LOC_Os10g08930 – 40S ribosomal protein S20, putative, expressed in Oryza sativa

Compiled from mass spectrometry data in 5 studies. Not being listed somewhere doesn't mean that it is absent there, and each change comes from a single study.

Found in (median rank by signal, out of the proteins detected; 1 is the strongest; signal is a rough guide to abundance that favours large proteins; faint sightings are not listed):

* leaf (Oryza sativa with Magnaporthe oryzae)	rank 48 of 2300 (1 study)
* cultured cells	rank 300 of 1900 (1 study)
* leaf	rank 480 of 2900 (3 studies, 60 to 480)
* shoot (Oryza sativa with Rhizoctonia solani)	rank 1100 of 4300 (1 study)
* shoot	rank 1200 of 4300 (1 study)